npp-9 – Nuclear Pore complex Protein in Caenorhabditis elegans

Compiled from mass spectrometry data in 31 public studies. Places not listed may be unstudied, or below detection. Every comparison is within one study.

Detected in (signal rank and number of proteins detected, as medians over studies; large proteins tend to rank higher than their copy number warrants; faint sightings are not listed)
gonad	rank 200 of 2500 (1 study)
young adult	rank 320 of 5200 (2 studies, 160 to 480)
whole worm	rank 190 of 1400 (1 study)
whole animal	rank 380 of 4700 (4 studies, 210 to 470)
whole organism	rank 510 of 4100 (6 studies, 390 to 760)
germline	rank 220 of 720 (1 study)
whole body	rank 580 of 4900 (6 studies, 270 to 690)
embryo	rank 360 of 1900 (1 study)
L4 larva	rank 590 of 1700 (1 study)
dauer larva	rank 810 of 3100 (1 study)
larva	rank 930 of 3300 (1 study)
intestine	rank 890 of 2100 (1 study)
adult worm	rank 890 of 2100 (1 study)

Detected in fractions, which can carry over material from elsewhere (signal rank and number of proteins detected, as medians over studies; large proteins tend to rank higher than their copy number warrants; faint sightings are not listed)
whole animal, polysomes	rank 420 of 2900 (1 study)
whole-animal lysate, soluble fraction	rank 500 of 4000 (1 study)
whole animal, insoluble fraction	rank 500 of 3900 (1 study)
whole-animal lysate, insoluble fraction	rank 640 of 2700 (1 study)

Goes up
adult day 10 vs adult day 1 — single whole adult Caenorhabditis elegans worms — 2× (n=10)
UV-B (60 mJ/cm2, 6 h) vs mock treatment — whole L1 larvae of Caenorhabditis elegans (wild type N2) — 2.3× (n=5)
UV-B (60 mJ/cm2, 6 h) vs mock treatment — whole L1 larvae of Caenorhabditis elegans lin-52(n771) mutants — 2.2× (n=5)
day 15 vs day 1 of adulthood, wild type — whole adult C. elegans worms — 2.3× (n=4)
tif-1A RNAi vs control RNAi at adult day 12 — whole adult Caenorhabditis elegans worms fed E. coli HT115 — 1.5× (n=5)

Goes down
added Hsp16.2 vs no added chaperone — insoluble fraction of lysate from non-synchronized hsp-17 deletion Caenorhabditis elegans heated at 37 °C — 1.8× (n=4)
daf-2(e1370) vs wild type, both at day 15 of adulthood — whole adult C. elegans worms — 2.7× (n=4)

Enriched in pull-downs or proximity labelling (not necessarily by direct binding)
MSTR-1::TurboID pull-down vs wild-type N2 (no TurboID) — streptavidin pull-downs from L4-stage Caenorhabditis elegans worms grown on OP50 with biotin at 25 C — quantified only in MSTR-1 TurboID (n=3)
DAF-16::TurboID pull-down vs control line pull-down, wild-type background — streptavidin pull-downs of biotinylated proteins from whole Caenorhabditis elegans animals — 29× (n=3)
DAF-16::TurboID pull-down in daf-2(e1370) vs control line pull-down — streptavidin pull-downs of biotinylated proteins from whole Caenorhabditis elegans animals — 48× (n=3)
TurboID::PRG-1 pull-down vs TurboID::PIE-1 3'UTR control — TurboID proximity-labelling pull-downs from adult Caenorhabditis elegans — 2.8× (n=3)
TurboID::NPP-14 pull-down vs TurboID::PIE-1 3'UTR control — TurboID proximity-labelling pull-downs from adult Caenorhabditis elegans — 16× (n=3)

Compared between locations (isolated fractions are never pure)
gonad vs intestine, single-worm tissue — Caenorhabditis elegans — 7.6× higher (n=6)
gonad vs intestine, tissue pooled from five worms — Caenorhabditis elegans — 3.4× higher (n=4)
gonad vs intestine — Caenorhabditis elegans — 7.2× higher (n=3)